== SUGT1 (SGT1 homolog, MIS12 kinetochore complex assembly cochaperone), Macaca fascicularis ==

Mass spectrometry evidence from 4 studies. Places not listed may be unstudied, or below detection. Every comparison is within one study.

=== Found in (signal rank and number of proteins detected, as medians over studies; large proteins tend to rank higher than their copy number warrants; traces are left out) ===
• cerebral cortex — #850 of 5300 (1 study)
• spinal cord — #840 of 5200 (1 study)
• sperm — #960 of 1500 (1 study)
• liver — #2200 of 4300 (1 study)

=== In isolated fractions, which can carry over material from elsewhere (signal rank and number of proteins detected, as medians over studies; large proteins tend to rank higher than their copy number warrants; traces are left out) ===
• cerebral cortex, synaptosomes — #800 of 7900 (1 study)